## Complexin 4a (cplx4a), Danio rerio

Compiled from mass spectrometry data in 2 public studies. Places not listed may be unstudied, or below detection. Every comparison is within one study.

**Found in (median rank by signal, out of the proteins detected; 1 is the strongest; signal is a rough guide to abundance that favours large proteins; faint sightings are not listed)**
eye; #540 of 2700 (1 study)
larva; #2700 of 6000 (1 study)

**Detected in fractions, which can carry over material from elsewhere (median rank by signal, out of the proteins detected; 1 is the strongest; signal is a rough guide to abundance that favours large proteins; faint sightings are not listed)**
retina photoreceptors, outer segments; #240 of 1000 (1 study)